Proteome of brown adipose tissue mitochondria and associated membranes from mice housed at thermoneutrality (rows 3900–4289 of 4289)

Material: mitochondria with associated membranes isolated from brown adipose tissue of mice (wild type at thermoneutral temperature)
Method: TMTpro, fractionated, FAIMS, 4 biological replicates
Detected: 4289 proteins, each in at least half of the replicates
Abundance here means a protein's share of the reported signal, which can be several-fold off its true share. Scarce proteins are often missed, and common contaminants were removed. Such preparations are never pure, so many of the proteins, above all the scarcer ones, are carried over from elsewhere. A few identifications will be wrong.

Srrm2 (Serine/arginine repetitive matrix protein 2): 13 ppm; Trim32 (E3 ubiquitin-protein ligase TRIM32): 13 ppm; Wdhd1 (WD repeat and HMG-box DNA-binding protein 1): 13 ppm; Akap8l (A-kinase anchor protein 8-like): 13 ppm; Eefsec (Selenocysteine-specific elongation factor): 13 ppm; Itpa (Inosine triphosphate pyrophosphatase): 13 ppm; Papss2 (Bifunctional 3'-phosphoadenosine 5'-phosphosulfate synthase 2): 13 ppm; Xpo5 (Exportin-5): 13 ppm; Naa20 (N-alpha-acetyltransferase 20): 13 ppm; Slc25a40 (Mitochondrial glutathione transporter SLC25A40): 13 ppm; Rab43 (Ras-related protein Rab-43): 13 ppm; Nom1 (Nucleolar MIF4G domain-containing protein 1): 13 ppm; Pnpla7 (Patatin-like phospholipase domain-containing protein 7): 13 ppm; Farp1 (FERM, ARHGEF and pleckstrin domain-containing protein 1): 13 ppm; Rbfox2 (RNA binding protein fox-1 homolog 2): 13 ppm; Setd1a (Histone-lysine N-methyltransferase SETD1A): 12 ppm.
Myo5b (Unconventional myosin-Vb): 12 ppm; Morc3 (MORC family CW-type zinc finger protein 3): 12 ppm; Chtop (Chromatin target of PRMT1 protein): 12 ppm; Dstyk (Dual serine/threonine and tyrosine protein kinase): 12 ppm; Plxnd1 (Plexin-D1): 12 ppm; Gtpbp1 (GTP-binding protein 1): 12 ppm; Myom3 (Myomesin-3): 12 ppm; Zw10 (Centromere/kinetochore protein zw10 homolog): 12 ppm; Col3a1 (Collagen alpha-1(III) chain): 12 ppm; Itga3 (Integrin alpha-3): 12 ppm; Oga (Protein O-GlcNAcase): 12 ppm; Inpp1 (Inositol polyphosphate 1-phosphatase): 12 ppm; Ndel1 (Nuclear distribution protein nudE-like 1): 12 ppm; Wnk1 (Serine/threonine-protein kinase WNK1): 12 ppm; Tmx1 (Thioredoxin-related transmembrane protein 1): 12 ppm; Pgm3 (Phosphoacetylglucosamine mutase): 12 ppm.
Homer3 (Homer protein homolog 3): 12 ppm; Rnh1 (Ribonuclease inhibitor): 12 ppm; Ip6k1 (Inositol hexakisphosphate kinase 1): 12 ppm; Phf23 (PHD finger protein 23): 12 ppm; Nle1 (Notchless protein homolog 1): 12 ppm; Piezo1 (Piezo-type mechanosensitive ion channel component 1): 12 ppm; Usp2 (Ubiquitin carboxyl-terminal hydrolase 2): 12 ppm; Noct (Nocturnin): 12 ppm; Nt5c2 (Cytosolic purine 5'-nucleotidase): 12 ppm; Myo19 (Unconventional myosin-XIX): 12 ppm; Nmd3 (60S ribosomal export protein NMD3): 12 ppm; Tanc2 (Protein TANC2): 12 ppm; Bscl2 (Seipin): 12 ppm; Ghdc (GH3 domain-containing protein): 12 ppm; Pbxip1 (Pre-B-cell leukemia transcription factor-interacting protein 1): 12 ppm; Zc3h4 (Zinc finger CCCH domain-containing protein 4): 12 ppm.
Mtmr1 (Phosphatidylinositol-3-phosphate phosphatase MTMR1): 12 ppm; Ppp4r1 (Serine/threonine-protein phosphatase 4 regulatory subunit 1): 12 ppm; Ranbp3 (Ran-binding protein 3): 12 ppm; Clptm1l (Lipid scramblase CLPTM1L): 12 ppm; Dap (Death-associated protein 1): 12 ppm; Capn5 (Calpain-5): 12 ppm; Gtpbp3 (5-taurinomethyluridine-[tRNA] synthase subunit GTPB3, mitochondrial): 12 ppm; Gpr89 (Golgi pH regulator): 12 ppm; Wdr18 (WD repeat-containing protein 18): 12 ppm; Cept1 (Choline/ethanolaminephosphotransferase 1): 12 ppm; Tmem214 (Transmembrane protein 214): 12 ppm; Gtf2e2 (General transcription factor IIE subunit 2): 12 ppm; Rrm2 (Ribonucleoside-diphosphate reductase subunit M2): 12 ppm; Plekha5 (Pleckstrin homology domain-containing, family A member 5): 12 ppm; Alg2 (Alpha-1,3/1,6-mannosyltransferase ALG2): 12 ppm; Aox1 (Aldehyde oxidase 1): 12 ppm.
Trip12 (E3 ubiquitin-protein ligase TRIP12): 12 ppm; Pcid2 (PCI domain-containing protein 2): 12 ppm; Arih2 (E3 ubiquitin-protein ligase ARIH2): 11 ppm; Ighg2b (Immunoglobulin heavy constant gamma 2B): 11 ppm; Polr1a (DNA-directed RNA polymerase I subunit RPA1): 11 ppm; Crkl (Crk-like protein): 11 ppm; Men1 (Menin): 11 ppm; Uba5 (Ubiquitin-like modifier-activating enzyme 5): 11 ppm; Ntrk3 (NT-3 growth factor receptor): 11 ppm; Cfdp1 (Craniofacial development protein 1): 11 ppm; Ncs1 (Neuronal calcium sensor 1): 11 ppm; Slc11a2 (Natural resistance-associated macrophage protein 2): 11 ppm; Prelid3b (PRELI domain containing protein 3B): 11 ppm; Nup62 (Nuclear pore glycoprotein p62): 11 ppm; Eef1e1 (Eukaryotic translation elongation factor 1 epsilon-1): 11 ppm; Smchd1 (Structural maintenance of chromosomes flexible hinge domain-containing protein 1): 11 ppm.
Lmcd1 (LIM and cysteine-rich domains protein 1): 11 ppm; Slc2a1 (Solute carrier family 2, facilitated glucose transporter member 1): 11 ppm; Fxr2 (RNA-binding protein FXR2): 11 ppm; Fmnl1 (Formin-like protein 1): 11 ppm; Man1a1 (Mannosyl-oligosaccharide 1,2-alpha-mannosidase IA): 11 ppm; Rabep1 (Rab GTPase-binding effector protein 1): 11 ppm; Med14 (Mediator of RNA polymerase II transcription subunit 14): 11 ppm; Lztfl1 (Leucine zipper transcription factor-like protein 1): 11 ppm; Synrg (Synergin gamma): 11 ppm; Gucy1b1 (Guanylate cyclase soluble subunit beta-1): 11 ppm; Rsrc2 (Arginine/serine-rich coiled-coil protein 2): 11 ppm; Gstt3 (Glutathione S-transferase theta-3): 11 ppm; Aspa (Aspartoacylase): 11 ppm; Mepce (7SK snRNA methylphosphate capping enzyme): 11 ppm; Avl9 (Late secretory pathway protein AVL9 homolog): 11 ppm; Vac14 (Protein VAC14 homolog): 11 ppm.
Trim16 (Tripartite motif-containing protein 16): 11 ppm; Retreg2 (Reticulophagy regulator 2): 11 ppm; Washc2 (WASH complex subunit 2): 11 ppm; Mdn1 (Midasin): 11 ppm; Top3b (DNA topoisomerase 3-beta-1): 11 ppm; Churc1 (Protein Churchill): 11 ppm; Ppp1r3b (Protein phosphatase 1 regulatory subunit 3B): 11 ppm; Dcaf1 (DDB1- and CUL4-associated factor 1): 11 ppm; Lpgat1 (Acyl-CoA:lysophosphatidylglycerol acyltransferase 1): 11 ppm; Tmem259 (Membralin): 11 ppm; Telo2 (Telomere length regulation protein TEL2 homolog): 11 ppm; Gngt2 (Guanine nucleotide-binding protein G(I)/G(S)/G(O) subunit gamma-T2): 11 ppm; Agtrap (Type-1 angiotensin II receptor-associated protein): 11 ppm; Paf1 (RNA polymerase II-associated factor 1 homolog): 11 ppm; Znrd2 (Protein ZNRD2): 11 ppm; Alg9 (Alpha-1,2-mannosyltransferase ALG9): 11 ppm.
Ttc1 (Tetratricopeptide repeat protein 1): 10 ppm; Sfswap (Splicing factor, suppressor of white-apricot homolog): 10 ppm; Herc4 (Probable E3 ubiquitin-protein ligase HERC4): 10 ppm; Tmem68 (DGAT1/2-independent enzyme synthesizing storage lipids): 10 ppm; Sgca (Alpha-sarcoglycan): 10 ppm; Strbp (Spermatid perinuclear RNA-binding protein): 10 ppm; Necap2 (Adaptin ear-binding coat-associated protein 2): 10 ppm; Bcl2l1 (Bcl-2-like protein 1): 10 ppm; Nfic (Nuclear factor 1 C-type): 10 ppm; Ubqln2 (Ubiquilin-2): 10 ppm; Abca7 (ATP-binding cassette sub-family A member 7): 10 ppm; Osbpl3 (Oxysterol-binding protein-related protein 3): 10 ppm; Eng (Endoglin): 10 ppm; Dido1 (Death-inducer obliterator 1): 10 ppm; Zzef1 (Zinc finger ZZ-type and EF-hand domain-containing protein 1): 10 ppm; Caskin1 (Caskin-1): 10 ppm.
Rabif (Guanine nucleotide exchange factor MSS4): 10 ppm; Tmem165 (Putative divalent cation/proton antiporter TMEM165): 10 ppm; Prelid1 (PRELI domain-containing protein 1, mitochondrial): 10 ppm; Med12 (Mediator of RNA polymerase II transcription subunit 12): 10 ppm; Itm2b (Integral membrane protein 2B): 10 ppm; Nup153 (Nuclear pore complex protein Nup153): 10 ppm; Cacul1 (CDK2-associated and cullin domain-containing protein 1): 10 ppm; Yipf3 (Protein YIPF3): 10 ppm; Rasgrp2 (RAS guanyl-releasing protein 2): 10 ppm; Champ1 (Chromosome alignment-maintaining phosphoprotein 1): 10 ppm; Lsm6 (U6 snRNA-associated Sm-like protein LSm6): 10 ppm; Orc4 (Origin recognition complex subunit 4): 10 ppm; Fam107b (Protein FAM107B): 10 ppm; Ctcf (Transcriptional repressor CTCF): 10 ppm; Fmc1 (Protein FMC1 homolog): 9.9 ppm; Agfg1 (Arf-GAP domain and FG repeat-containing protein 1): 9.9 ppm.
Atp7a (Copper-transporting ATPase 1): 9.9 ppm; Gtf2h4 (General transcription factor IIH subunit 4): 9.9 ppm; Plxnb2 (Plexin-B2): 9.9 ppm; Rprd2 (Regulation of nuclear pre-mRNA domain-containing protein 2): 9.9 ppm; Ralgapb (Ral GTPase-activating protein subunit beta): 9.9 ppm; Ppp6c (Serine/threonine-protein phosphatase 6 catalytic subunit): 9.9 ppm; Serpinb9 (Leukocyte elastase inhibitor): 9.8 ppm; Tsr3 (18S rRNA aminocarboxypropyltransferase): 9.8 ppm; Shc1 (SHC-transforming protein 1): 9.8 ppm; Timm17a (Mitochondrial import inner membrane translocase subunit Tim17-A): 9.8 ppm; Nxf1 (Nuclear RNA export factor 1): 9.8 ppm; Rpf2 (Ribosome production factor 2 homolog): 9.7 ppm; Sdc4 (Syndecan-4): 9.7 ppm; Micall1 (MICAL-like protein 1): 9.6 ppm; Hnrnph1 (Heterogeneous nuclear ribonucleoprotein H): 9.6 ppm; Osbpl11 (Oxysterol-binding protein-related protein 11): 9.6 ppm.
Mapk14 (Mitogen-activated protein kinase 14): 9.5 ppm; Eif4g3 (Eukaryotic translation initiation factor 4 gamma 3): 9.5 ppm; Creb1 (Cyclic AMP-responsive element-binding protein 1): 9.5 ppm; Bag5 (BAG family molecular chaperone regulator 5): 9.5 ppm; Dcaf7 (DDB1- and CUL4-associated factor 7): 9.4 ppm; Ubfd1 (Ubiquitin domain-containing protein UBFD1): 9.4 ppm; Lrrfip2 (Leucine-rich repeat flightless-interacting protein 2): 9.4 ppm; Zfp850 (Isoform of J3QPC5, LOC672243 protein): 9.4 ppm; Ermap (Erythroid membrane-associated protein): 9.4 ppm; Naa10 (N-alpha-acetyltransferase 10): 9.4 ppm; Cnot10 (CCR4-NOT transcription complex subunit 10): 9.3 ppm; Tmf1 (TATA element modulatory factor): 9.3 ppm; Lsm4 (U6 snRNA-associated Sm-like protein LSm4): 9.3 ppm; Tysnd1 (Peroxisomal leader peptide-processing protease): 9.3 ppm; Atg16l1 (Autophagy-related protein 16-1): 9.3 ppm; Dhrsx (Polyprenol dehydrogenase): 9.3 ppm.
Yipf4 (Protein YIPF4): 9.2 ppm; Ccdc25 (Coiled-coil domain-containing protein 25): 9.2 ppm; Snrpf (Small nuclear ribonucleoprotein F): 9.1 ppm; Ints7 (Integrator complex subunit 7): 9.1 ppm; Kidins220 (Kinase D-interacting substrate 220): 9.1 ppm; S100a14 (Protein S100-A14): 9.1 ppm; Tle3 (Transducin-like enhancer protein 3): 9 ppm; Lzic (Protein LZIC): 9 ppm; Impdh1 (Inosine-5'-monophosphate dehydrogenase 1): 9 ppm; Pik3ca (Phosphatidylinositol 4,5-bisphosphate 3-kinase catalytic subunit alpha isoform): 9 ppm; Kif3a (Kinesin-like protein KIF3A): 9 ppm; Cnbp (CCHC-type zinc finger nucleic acid binding protein): 8.9 ppm; Sbf1 (Myotubularin-related protein 5): 8.9 ppm; Zmat2 (Zinc finger matrin-type protein 2): 8.9 ppm; Drap1 (Dr1-associated corepressor): 8.9 ppm; Prkcd (Protein kinase C delta type): 8.9 ppm.
Pank4 (4'-phosphopantetheine phosphatase): 8.9 ppm; Nup37 (Nucleoporin Nup37): 8.9 ppm; Ifi27 (Interferon, alpha-inducible protein 27): 8.8 ppm; Glmn (Glomulin): 8.8 ppm; Cwc22 (Pre-mRNA-splicing factor CWC22 homolog): 8.8 ppm; Rusf1 (Isoform of Q91W34, RUS family member 1): 8.8 ppm; Gmds (GDP-mannose 4,6 dehydratase): 8.8 ppm; Fam241a (Uncharacterized protein FAM241A): 8.7 ppm; Tmem120a (Transmembrane protein 120A): 8.7 ppm; Coa6 (Cytochrome c oxidase assembly factor 6 homolog): 8.7 ppm; Ints11 (Integrator complex subunit 11): 8.7 ppm; Frg1 (Protein FRG1): 8.7 ppm; Gsk3b (Glycogen synthase kinase-3 beta): 8.7 ppm; Osgep (tRNA N6-adenosine threonylcarbamoyltransferase): 8.7 ppm; Pdlim4 (PDZ and LIM domain protein 4): 8.7 ppm; Hmgcs2 (Hydroxymethylglutaryl-CoA synthase, mitochondrial): 8.6 ppm.
Dnttip1 (Deoxynucleotidyltransferase terminal-interacting protein 1): 8.6 ppm; Nop14 (Nucleolar protein 14): 8.6 ppm; Arpin (Arpin): 8.6 ppm; Map3k4 (Mitogen-activated protein kinase kinase kinase 4): 8.6 ppm; Mkrn2 (E3 ubiquitin-protein ligase makorin-2): 8.6 ppm; Gmppa (Mannose-1-phosphate guanylyltransferase regulatory subunit alpha): 8.6 ppm; Polr3e (DNA-directed RNA polymerase III subunit RPC5): 8.6 ppm; Pogz (Pogo transposable element with ZNF domain): 8.4 ppm; Ncstn (Nicastrin): 8.4 ppm; Lamtor1 (Ragulator complex protein LAMTOR1): 8.3 ppm; Gins3 (DNA replication complex GINS protein PSF3): 8.3 ppm; Nek7 (Serine/threonine-protein kinase Nek7): 8.3 ppm; Bltp2 (Bridge-like lipid transfer protein family member 2): 8.2 ppm; Stradb (STE20-related kinase adapter protein beta): 8.2 ppm; Prkag1 (5'-AMP-activated protein kinase subunit gamma-1): 8.2 ppm; Chpt1 (Cholinephosphotransferase 1): 8.2 ppm.
Chd1l (Chromodomain-helicase-DNA-binding protein 1-like): 8.1 ppm; Adam9 (Disintegrin and metalloproteinase domain-containing protein 9): 8.1 ppm; Gpr107 (Protein GPR107): 8 ppm; Rmc1 (Regulator of MON1-CCZ1 complex): 8 ppm; Limch1 (LIM and calponin homology domains-containing protein 1): 8 ppm; Tmem94 (Transmembrane protein 94): 8 ppm; Map2k7 (Dual specificity mitogen-activated protein kinase kinase 7): 8 ppm; Ints10 (Integrator complex subunit 10): 8 ppm; Slc16a3 (Monocarboxylate transporter 4): 7.9 ppm; Papss1 (Bifunctional 3'-phosphoadenosine 5'-phosphosulfate synthase 1): 7.9 ppm; Ppp1r9b (Neurabin-2): 7.9 ppm; Slc38a10 (Solute carrier family 38 member 10): 7.9 ppm; Gstt2 (Glutathione S-transferase theta-2): 7.8 ppm; Pkp2 (Plakophilin-2): 7.8 ppm; Paqr9 (Membrane progesterone receptor epsilon): 7.8 ppm; Eed (Polycomb protein EED): 7.8 ppm.
Cln8 (Protein CLN8): 7.7 ppm; Cnnm2 (Metal transporter CNNM2): 7.7 ppm; Chrne (Acetylcholine receptor subunit epsilon): 7.7 ppm; Pdlim7 (PDZ and LIM domain protein 7): 7.7 ppm; Adgrg1 (Adhesion G-protein coupled receptor G1): 7.7 ppm; F5 (Coagulation factor V): 7.6 ppm; Man2a1 (Alpha-mannosidase 2): 7.6 ppm; Cdh1 (Cadherin-1): 7.6 ppm; Slc35b2 (Adenosine 3'-phospho 5'-phosphosulfate transporter 1): 7.6 ppm; Borcs7 (BLOC-1-related complex subunit 7): 7.5 ppm; Ube2s (Ubiquitin-conjugating enzyme E2 S): 7.5 ppm; Gng2 (Guanine nucleotide-binding protein G(I)/G(S)/G(O) subunit gamma-2): 7.5 ppm; Pfkfb2 (6-phosphofructo-2-kinase/fructose-2,6-bisphosphatase 2): 7.5 ppm; Aak1 (AP2-associated protein kinase 1): 7.4 ppm; Utp25 (U3 small nucleolar RNA-associated protein 25 homolog): 7.4 ppm; Znhit6 (Box C/D snoRNA protein 1): 7.4 ppm.
Tbl1x (F-box-like/WD repeat-containing protein TBL1X): 7.4 ppm; Mettl3 (N(6)-adenosine-methyltransferase catalytic subunit METTL3): 7.4 ppm; Ltbp3 (Latent-transforming growth factor beta-binding protein 3): 7.3 ppm; Nt5e (5'-nucleotidase): 7.3 ppm; Lsm3 (U6 snRNA-associated Sm-like protein LSm3): 7.3 ppm; Polr1c (DNA-directed RNA polymerases I and III subunit RPAC1): 7.3 ppm; Nck1 (SH2/SH3 adapter protein Nck1): 7.2 ppm; Gemin5 (Gem-associated protein 5): 7.2 ppm; Wrnip1 (ATPase WRNIP1): 7.2 ppm; Enoph1 (Enolase-phosphatase E1): 7.2 ppm; Akt1s1 (Proline-rich AKT1 substrate 1): 7.2 ppm; Tuft1 (Tuftelin): 7.1 ppm; Esrp1 (Epithelial splicing regulatory protein 1): 7.1 ppm; Ambp (Protein AMBP): 7.1 ppm; Wdr11 (WD repeat-containing protein 11): 7.1 ppm; Dcaf8 (DDB1- and CUL4-associated factor 8): 7.1 ppm.
Fn3krp (Ketosamine-3-kinase): 7.1 ppm; Lsm12 (Protein LSM12): 7 ppm; Ddx24 (ATP-dependent RNA helicase DDX24): 7 ppm; Pi4kb (Phosphatidylinositol 4-kinase beta): 7 ppm; Ogfod1 (Prolyl 3-hydroxylase OGFOD1): 7 ppm; Akap13 (A-kinase anchor protein 13): 7 ppm; Nutf2 (Nuclear transport factor 2): 7 ppm; Usp48 (Ubiquitin carboxyl-terminal hydrolase 48): 6.9 ppm; Ubl5 (Ubiquitin-like protein 5): 6.9 ppm; Usp8 (Ubiquitin carboxyl-terminal hydrolase 8): 6.9 ppm; Dcps (m7GpppX diphosphatase): 6.8 ppm; Chd8 (Chromodomain-helicase-DNA-binding protein 8): 6.8 ppm; Usp30 (Ubiquitin carboxyl-terminal hydrolase 30): 6.8 ppm; Trim3 (Tripartite motif-containing protein 3): 6.8 ppm; Ubxn7 (Isoform of Q6P5G6, UBX domain-containing protein 7): 6.8 ppm; Tmem53 (Transmembrane protein 53): 6.8 ppm.
Ap1s1 (AP-1 complex subunit sigma-1A): 6.8 ppm; Rbmxl1 (RNA binding motif protein, X-linked-like-1): 6.8 ppm; Tenm4 (Teneurin-4): 6.7 ppm; Krt19 (Keratin, type I cytoskeletal 19): 6.7 ppm; Agrn (Isoform of A2ASQ1, Agrin): 6.7 ppm; Smyd2 (N-lysine methyltransferase SMYD2): 6.7 ppm; Ttll12 (Tubulin--tyrosine ligase-like protein 12): 6.6 ppm; Heatr3 (HEAT repeat-containing protein 3): 6.6 ppm; Psat1 (Phosphoserine aminotransferase): 6.5 ppm; Utp3 (Something about silencing protein 10): 6.5 ppm; 2310009B15Rik (Isoform of A0A0A6YWI4, RIKEN cDNA 2310009B15 gene): 6.5 ppm; Ube2j2 (Ubiquitin-conjugating enzyme E2 J2): 6.4 ppm; Slc25a36 (Solute carrier family 25 member 36): 6.4 ppm; Fnbp4 (Formin-binding protein 4): 6.4 ppm; Washc1 (WASH complex subunit 1): 6.4 ppm; Tmem129 (E3 ubiquitin-protein ligase TM129): 6.4 ppm.
Nudcd2 (NudC domain-containing protein 2): 6.4 ppm; Ankrd44 (Serine/threonine-protein phosphatase 6 regulatory ankyrin repeat subunit B): 6.4 ppm; Lsm14b (Protein LSM14 homolog B): 6.4 ppm; Trappc11 (Trafficking protein particle complex subunit 11): 6.4 ppm; Hat1 (Histone acetyltransferase type B catalytic subunit): 6.3 ppm; Tpcn1 (Two pore calcium channel protein 1): 6.3 ppm; Txlng (Gamma-taxilin): 6.3 ppm; Phf3 (PHD finger protein 3): 6.2 ppm; Naa35 (N-alpha-acetyltransferase 35, NatC auxiliary subunit): 6.2 ppm; Znf609 (Zinc finger protein 609): 6.2 ppm; Cp (Ceruloplasmin): 6.2 ppm; Ampd2 (AMP deaminase 2): 6.1 ppm; Stk4 (Serine/threonine-protein kinase 4): 6.1 ppm; Fryl (FRY-like transcription coactivator): 6.1 ppm; Ddi2 (Protein DDI1 homolog 2): 6 ppm; Glrx (Glutaredoxin-1): 5.9 ppm.
Ncbp1 (Nuclear cap-binding protein subunit 1): 5.9 ppm; Ggct (Gamma-glutamylcyclotransferase): 5.9 ppm; Fas (Tumor necrosis factor receptor superfamily member 6): 5.9 ppm; Chek2 (Serine/threonine-protein kinase Chk2): 5.7 ppm; Umps (Uridine 5'-monophosphate synthase): 5.6 ppm; Synpo (Synaptopodin): 5.6 ppm; Smndc1 (Survival of motor neuron-related-splicing factor 30): 5.6 ppm; Otc (Ornithine transcarbamylase, mitochondrial): 5.6 ppm; Ddx56 (Probable ATP-dependent RNA helicase DDX56): 5.6 ppm; Lamb3 (Laminin subunit beta-3): 5.5 ppm; Bcar1 (Breast cancer anti-estrogen resistance protein 1): 5.5 ppm; Rbms2 (RNA-binding motif, single-stranded-interacting protein 2): 5.5 ppm; Wipi2 (WD repeat domain phosphoinositide-interacting protein 2): 5.5 ppm; Nrf1 (Nuclear respiratory factor 1): 5.5 ppm; Thg1l (Probable tRNA(His) guanylyltransferase): 5.5 ppm; Tuba1c (Tubulin alpha-1C chain): 5.4 ppm.
Dennd2d (DENN domain-containing protein 2D): 5.4 ppm; Ptrh1 (Probable peptidyl-tRNA hydrolase): 5.3 ppm; Polr3b (DNA-directed RNA polymerase III subunit RPC2): 5.2 ppm; Dpf2 (Zinc finger protein ubi-d4): 5.2 ppm; Helz (Probable helicase with zinc finger domain): 5.2 ppm; Rbm15 (RNA-binding protein 15): 5.2 ppm; Slu7 (Pre-mRNA-splicing factor SLU7): 5.2 ppm; Trappc5 (Trafficking protein particle complex subunit 5): 5.1 ppm; Rnmt (mRNA cap guanine-N(7) methyltransferase): 5.1 ppm; Cops8 (COP9 signalosome complex subunit 8): 5.1 ppm; Rilpl1 (RILP-like protein 1): 5 ppm; Uqcc6 (Ubiquinol-cytochrome c reductase complex assembly factor 6): 5 ppm; Gypa (Glycophorin-A): 4.9 ppm; Smarcd2 (SWI/SNF-related matrix-associated actin-dependent regulator of chromatin subfamily D member 2): 4.9 ppm; Rictor (Rapamycin-insensitive companion of mTOR): 4.8 ppm; Sorl1 (Sortilin-related receptor): 4.8 ppm.
Atp6ap1 (V-type proton ATPase subunit S1): 4.8 ppm; Crabp2 (Cellular retinoic acid-binding protein 2): 4.8 ppm; Gpat3 (Glycerol-3-phosphate acyltransferase 3): 4.7 ppm; Tfip11 (Tuftelin-interacting protein 11): 4.7 ppm; Slc5a3 (Sodium/myo-inositol cotransporter): 4.7 ppm; Mlst8 (Target of rapamycin complex subunit LST8): 4.7 ppm; Kct2 (Keratinocyte-associated transmembrane protein 2): 4.6 ppm; Impa2 (Inositol monophosphatase 2): 4.6 ppm; Kxd1 (KxDL motif-containing protein 1): 4.5 ppm; Aspg (60 kDa lysophospholipase): 4.4 ppm; Tsc22d1 (TSC22 domain family protein 1): 4.4 ppm; Jpt2 (Jupiter microtubule associated homolog 2): 4.4 ppm; Yif1b (Protein YIF1B): 4.3 ppm; Kat6a (Histone acetyltransferase KAT6A): 4.3 ppm; Rab25 (Ras-related protein Rab-25): 4.3 ppm; Znf672 (Zinc finger protein 672): 4.3 ppm.
Trrap (Isoform of Q80YV3, Transformation/transcription domain-associated protein): 4 ppm; Crybg1 (Crystallin beta-gamma domain-containing 1): 4 ppm; Trpm4 (Transient receptor potential cation channel subfamily M member 4): 3.7 ppm; Hells (Lymphocyte-specific helicase): 3.7 ppm; Rbm33 (RNA-binding protein 33): 3.7 ppm; Elmo3 (Engulfment and cell motility protein 3): 3.4 ppm; Hsd17b7 (3-keto-steroid reductase/17-beta-hydroxysteroid dehydrogenase 7): 3.4 ppm; Map4k5 (Mitogen-activated protein kinase kinase kinase kinase 5): 3.3 ppm; Q9CWU4 (UPF0690 protein C1orf52 homolog): 3.3 ppm; Pik3c2a (Phosphatidylinositol 4-phosphate 3-kinase C2 domain-containing subunit alpha): 3.2 ppm; Ddx31 (ATP-dependent DNA helicase DDX31): 3 ppm; Tarbp2 (RISC-loading complex subunit TARBP2): 3 ppm; Lamc2 (Laminin subunit gamma-2): 3 ppm; Mogat1 (2-acylglycerol O-acyltransferase 1): 2.8 ppm; Rrn3 (RNA polymerase I-specific transcription initiation factor RRN3): 2.7 ppm; Nae1 (NEDD8-activating enzyme E1 regulatory subunit): 2.7 ppm.
Dcaf13 (DDB1- and CUL4-associated factor 13): 2.7 ppm; Dnm1 (Dynamin-1): 2.6 ppm; Nob1 (RNA-binding protein NOB1): 2.6 ppm; Evpl (Envoplakin): 2.3 ppm; Galnt6 (Polypeptide N-acetylgalactosaminyltransferase 6): 2.1 ppm; Serpinb2 (Plasminogen activator inhibitor 2, macrophage): 1.7 ppm.